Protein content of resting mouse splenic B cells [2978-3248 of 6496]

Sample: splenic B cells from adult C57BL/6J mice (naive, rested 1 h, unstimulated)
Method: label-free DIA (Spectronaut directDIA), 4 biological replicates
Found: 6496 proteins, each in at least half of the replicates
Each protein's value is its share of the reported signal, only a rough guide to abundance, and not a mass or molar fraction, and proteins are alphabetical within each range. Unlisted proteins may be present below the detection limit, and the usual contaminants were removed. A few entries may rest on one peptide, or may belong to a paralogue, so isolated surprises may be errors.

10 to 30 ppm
Symbol,Name
Aarsd1,Alanyl-tRNA editing protein Aarsd1
Acot13,Acyl-coenzyme A thioesterase 13
Acot7,Cytosolic acyl coenzyme A thioester hydrolase
Actr10,Actin-related protein 10
Actr8,Actin-related protein 8
Akt2,RAC-beta serine/threonine-protein kinase
Ampd2,AMP deaminase 2
Anapc4,Anaphase-promoting complex subunit 4
Anapc5,Anaphase-promoting complex subunit 5
Ap1s1,AP-1 complex subunit sigma-1A
Ap2s1,AP-2 complex subunit sigma
Ap3m2,AP-3 complex subunit mu-2
Araf,Serine/threonine-protein kinase A-Raf
Arg1,Arginase-1
Arid3a,AT-rich interactive domain-containing protein 3A
Arrb1,Beta-arrestin-1
Ascc3,Activating signal cointegrator 1 complex subunit 3
Atp6ap2,Renin receptor
Atp6v0a2,V-type proton ATPase 116 kDa subunit a 2
Atp6v1g1,V-type proton ATPase subunit G 1
Atxn10,Ataxin-10
Bach2,Transcription regulator protein BACH2
Bcar3,Breast cancer anti-estrogen resistance protein 3 homolog
Bdh1,"D-beta-hydroxybutyrate dehydrogenase, mitochondrial"
Bicra,BRD4-interacting chromatin-remodeling complex-associated protein
Brd9,Bromodomain-containing protein 9
Brox,BRO1 domain-containing protein BROX
Bud23,18S rRNA (guanine-N(7))-methyltransferase
C3,Complement C3
Ca1,Carbonic anhydrase 1
Cab39l,Calcium-binding protein 39-like
Carm1,Histone-arginine methyltransferase CARM1
Cd36,Platelet glycoprotein 4
Cd44,CD44 antigen
Cdk7,Cyclin-dependent kinase 7
Cep43,Centrosomal protein 43
Cep57,Centrosomal protein of 57 kDa
Cers2,Ceramide synthase 2
Cfap20,Cilia- and flagella-associated protein 20
Chd1l,Chromodomain-helicase-DNA-binding protein 1-like
Ciapin1,Anamorsin
Clptm1,Putative lipid scramblase CLPTM1
Cluh,Clustered mitochondria protein homolog
Cog1,Conserved oligomeric Golgi complex subunit 1
Cog4,Conserved oligomeric Golgi complex subunit 4
Colgalt1,Procollagen galactosyltransferase 1
Cops7a,COP9 signalosome complex subunit 7a
Crat,Carnitine O-acetyltransferase
Crocc2,Ciliary rootlet coiled-coil protein 2
Crtc2,CREB-regulated transcription coactivator 2
Cstf2t,Cleavage stimulation factor subunit 2 tau variant
Ctsc,Dipeptidyl peptidase 1
Ctsh,Pro-cathepsin H
Cul4a,Cullin-4A
Cwc25,Pre-mRNA-splicing factor CWC25 homolog
Cyb561a3,Lysosomal membrane ascorbate-dependent ferrireductase CYB561A3
Cyld,Ubiquitin carboxyl-terminal hydrolase CYLD
Cyth4,Cytohesin-4
Dbi,Acyl-CoA-binding protein
Dcaf5,DDB1- and CUL4-associated factor 5
Ddx20,Probable ATP-dependent RNA helicase DDX20
Ddx51,ATP-dependent RNA helicase DDX51
Denr,Density-regulated protein
Dgka,Diacylglycerol kinase alpha
Dhodh,"Dihydroorotate dehydrogenase (quinone), mitochondrial"
Dhrs7b,Dehydrogenase/reductase SDR family member 7B
Dhx58,ATP-dependent RNA helicase DHX58
Diablo,Diablo IAP-binding mitochondrial protein
Dlgap4,Disks large-associated protein 4
Dock9,Dedicator of cytokinesis protein 9
Dok1,Docking protein 1
Eci2,Enoyl-CoA delta isomerase 2
Ecsit,"Evolutionarily conserved signaling intermediate in Toll pathway, mitochondrial"
Ehmt2,Histone-lysine N-methyltransferase EHMT2
Eif2b2,Translation initiation factor eIF2B subunit beta
Eif2b4,Translation initiation factor eIF2B subunit delta
Elf2,ETS-related transcription factor Elf-2
Elmo2,Engulfment and cell motility protein 2
Emc7,Endoplasmic reticulum membrane protein complex subunit 7
Endog,"Endonuclease G, mitochondrial"
Ep300,Histone acetyltransferase p300
Epb41l3,Band 4.1-like protein 3
Ero1b,ERO1-like protein beta
Exoc2,Exocyst complex component 2
Fam162a,Protein FAM162A
Fam76b,Protein FAM76B
Fbxl4,F-box/LRR-repeat protein 4
Fbxo38,F-box only protein 38
Flad1,FAD synthase
Fnta,Protein farnesyltransferase/geranylgeranyltransferase type-1 subunit alpha
Gbe1,"1,4-alpha-glucan-branching enzyme"
Gmeb2,Glucocorticoid modulatory element-binding protein 2
Golga4,Golgin subfamily A member 4
Gpat3,Glycerol-3-phosphate acyltransferase 3
Grwd1,Glutamate-rich WD repeat-containing protein 1
Gyg1,Glycogenin-1
Hccs,Holocytochrome c-type synthase
Hells,Lymphocyte-specific helicase
Hmg20a,High mobility group protein 20A
Hook3,Protein Hook homolog 3
Hscb,Iron-sulfur cluster co-chaperone protein HscB
Ing3,Inhibitor of growth protein 3
Ints14,Integrator complex subunit 14
Ints2,Integrator complex subunit 2
Irf2bp1,Interferon regulatory factor 2-binding protein 1
Irf9,Interferon regulatory factor 9
Isy1,Pre-mRNA-splicing factor ISY1 homolog
Itga4,Integrin alpha-4
Jakmip1,Janus kinase and microtubule-interacting protein 1
Kat8,Histone acetyltransferase KAT8
Khnyn,Protein KHNYN
Krt19,"Keratin, type I cytoskeletal 19"
Lancl1,Glutathione S-transferase LANCL1
Leo1,RNA polymerase-associated protein LEO1
Lrpap1,Alpha-2-macroglobulin receptor-associated protein
Lrrc8c,Volume-regulated anion channel subunit LRRC8C
Ly75,Lymphocyte antigen 75
Lypla2,Acyl-protein thioesterase 2
Man2b1,Lysosomal alpha-mannosidase
Mcu,"Calcium uniporter protein, mitochondrial"
Mcur1,Mitochondrial calcium uniporter regulator 1
Meaf6,Chromatin modification-related protein MEAF6
Mecr,"Enoyl-[acyl-carrier-protein] reductase, mitochondrial"
Med12,Mediator of RNA polymerase II transcription subunit 12
Mef2d,Myocyte-specific enhancer factor 2D
Mmtag2,Multiple myeloma tumor-associated protein 2 homolog
Mphosph8,M-phase phosphoprotein 8
Mrpl1,Large ribosomal subunit protein uL1m
Mrpl13,Large ribosomal subunit protein uL13m
Mrpl15,Large ribosomal subunit protein uL15m
Mrpl24,Large ribosomal subunit protein uL24m
Mrpl3,Large ribosomal subunit protein uL3m
Mrpl4,Large ribosomal subunit protein uL4m
Mrpl47,Large ribosomal subunit protein uL29m
Mrps15,Small ribosomal subunit protein uS15m
Mrps31,Small ribosomal subunit protein mS31
Mrps7,Small ribosomal subunit protein uS7m
Mtmr1,Phosphatidylinositol-3-phosphate phosphatase MTMR1
Naa10,N-alpha-acetyltransferase 10
Ndufa11,NADH dehydrogenase [ubiquinone] 1 alpha subcomplex subunit 11
Ndufaf4,NADH dehydrogenase [ubiquinone] 1 alpha subcomplex assembly factor 4
Ndufb11,"NADH dehydrogenase [ubiquinone] 1 beta subcomplex subunit 11, mitochondrial"
Nedd1,Protein NEDD1
Nhlrc2,NHL repeat-containing protein 2
Nip7,60S ribosome subunit biogenesis protein NIP7 homolog
Nktr,NK-tumor recognition protein
Noc3l,Nucleolar complex protein 3 homolog
Nol7,U3 small nucleolar RNA-associated protein NOL7
Nol9,Polynucleotide 5'-hydroxyl-kinase NOL9
Nom1,Nucleolar MIF4G domain-containing protein 1
Nsdhl,"Sterol-4-alpha-carboxylate 3-dehydrogenase, decarboxylating"
Nsmce4a,G3Non-structural maintenance of chromosomes element 4
Nudcd3,NudC domain-containing protein 3
Nup43,Nucleoporin Nup43
Odr4,Protein odr-4 homolog
P01723,Ig lambda-1 chain V region
Pakap,PALM2-AKAP2 fusion protein
Parg,Poly(ADP-ribose) glycohydrolase
Pars2,"Probable proline--tRNA ligase, mitochondrial"
Pcm1,Pericentriolar material 1 protein
Pecam1,Platelet endothelial cell adhesion molecule
Phc2,Polyhomeotic-like protein 2
Pik3c2b,E9Phosphatidylinositol-4-phosphate 3-kinase catalytic subunit type 2 beta
Pithd1,PITH domain-containing protein 1
Pkn2,Serine/threonine-protein kinase N2
Plbd1,Phospholipase B-like 1
Poglut1,Protein O-glucosyltransferase 1
Pole3,DNA polymerase epsilon subunit 3
Polr3b,DNA-directed RNA polymerase III subunit RPC2
Ppp1r11,E3 ubiquitin-protein ligase PPP1R11
Ppp2r1b,Serine/threonine-protein phosphatase 2A 65 kDa regulatory subunit A beta isoform
Ppp2r5c,Serine/threonine-protein phosphatase 2A 56 kDa regulatory subunit gamma isoform
Prkrip1,PRKR-interacting protein 1
Psd4,PH and SEC7 domain-containing protein 4
Psmg1,Proteasome assembly chaperone 1
Pstpip1,Proline-serine-threonine phosphatase-interacting protein 1
Rab9a,Ras-related protein Rab-9A
Rabep1,Rab GTPase-binding effector protein 1
Rabggta,Geranylgeranyl transferase type-2 subunit alpha
Rasgrp3,Q69MKIAA0846 protein
Rbm33,RNA-binding protein 33
Rbm7,RNA-binding protein 7
Rbpj,Recombining binding protein suppressor of hairless
Rdh14,Retinol dehydrogenase 14
Rida,2-iminobutanoate/2-iminopropanoate deaminase
Ring1,E3 ubiquitin-protein ligase RING1
Rnf31,E3 ubiquitin-protein ligase RNF31
Rpf2,Ribosome production factor 2 homolog
Rrp15,RRP15-like protein
Rrp7a,Ribosomal RNA-processing protein 7 homolog A
Rubcn,Run domain Beclin-1-interacting and cysteine-rich domain-containing protein
Sbno2,Protein strawberry notch homolog 2
Scrn2,Secernin-2
Sde2,Splicing regulator SDE2
Sdf2l1,Stromal cell-derived factor 2-like protein 1
Sdr39u1,Epimerase family protein SDR39U1
Sel1l,Protein sel-1 homolog 1
Sema4d,Semaphorin-4D
Senp1,Sentrin-specific protease 1
Senp3,Sentrin-specific protease 3
Shc1,SHC-transforming protein 1
Sin3b,Paired amphipathic helix protein Sin3b
Sirt2,NAD-dependent protein deacetylase sirtuin-2
Slc15a4,Solute carrier family 15 member 4
Smap,Small acidic protein
Smg6,Telomerase-binding protein EST1A
Snf8,Vacuolar-sorting protein SNF8
Snip1,Smad nuclear-interacting protein 1
Soat1,Sterol O-acyltransferase 1
Sord,Sorbitol dehydrogenase
Sp1,Transcription factor Sp1
Spg7,Mitochondrial inner membrane m-AAA protease component paraplegin
Spr,Sepiapterin reductase
Spty2d1,Protein SPT2 homolog
Sqstm1,Sequestosome-1
Srpk1,SRSF protein kinase 1
Stard3nl,STARD3 N-terminal-like protein
Steep1,STING ER exit protein
Stn1,CST complex subunit STN1
Stx5,Syntaxin-5
Stx6,Syntaxin-6
Synj2bp,Synaptojanin-2-binding protein
Taf9b,Transcription initiation factor TFIID subunit 9B
Tbl2,Transducin beta-like protein 2
Tcf20,Transcription factor 20
Tex30,Testis-expressed protein 30
Tgtp2/Tgtp1,T-cell-specific guanine nucleotide triphosphate-binding protein 2
Thoc7,THO complex subunit 7 homolog
Thyn1,Thymocyte nuclear protein 1
Tmem209,Transmembrane protein 209
Tmppe,D3Transmembrane protein with metallophosphoesterase domain
Tp53rkb,EKC/KEOPS complex subunit Tp53rkb
Tradd,Tumor necrosis factor receptor type 1-associated DEATH domain protein
Trim21,E3 ubiquitin-protein ligase TRIM21
Trim5,E9Tripartite motif-containing 5
Trip11,E9Thyroid hormone receptor interactor 11
Trmt1,tRNA (guanine(26)-N(2))-dimethyltransferase
Tsc2,Tuberin
Tspo,Translocator protein
Ttc7a,Tetratricopeptide repeat protein 7A
Ttf1,Transcription termination factor 1
Tubb1,Tubulin beta-1 chain
Uba5,Ubiquitin-like modifier-activating enzyme 5
Ube2t,Ubiquitin-conjugating enzyme E2 T
Ubr1,E3 ubiquitin-protein ligase UBR1
Ufm1,Ubiquitin-fold modifier 1
Ufsp2,Ufm1-specific protease 2
Uqcr10,Cytochrome b-c1 complex subunit 9
Usp8,Ubiquitin carboxyl-terminal hydrolase 8
Vamp8,Vesicle-associated membrane protein 8
Vps26b,Vacuolar protein sorting-associated protein 26B
Vps4a,Vacuolar protein sorting-associated protein 4A
Vps50,Syndetin
Vps51,Vacuolar protein sorting-associated protein 51 homolog
Vps53,Vacuolar protein sorting-associated protein 53 homolog
Vwa5a,von Willebrand factor A domain-containing protein 5A
Washc1,WASH complex subunit 1
Wdr48,WD repeat-containing protein 48
Wdr6,tRNA (34-2'-O)-methyltransferase regulator WDR6
Wdr74,WD repeat-containing protein 74
Wdr77,Methylosome protein WDR77
Wdr89,WD repeat-containing protein 89
Whr1,Winged helix repair factor 1
Xpnpep3,Xaa-Pro aminopeptidase 3
Zbed5,B2Coiled-coil-helix-coiled-coil-helix domain containing 2-like
Zgpat,Zinc finger CCCH-type with G patch domain-containing protein
Zmym4,Zinc finger MYM-type protein 4
Zmynd11,Zinc finger MYND domain-containing protein 11
Znf143,Zinc finger protein 143
Znf148,Zinc finger protein 148
Zw10,Centromere/kinetochore protein zw10 homolog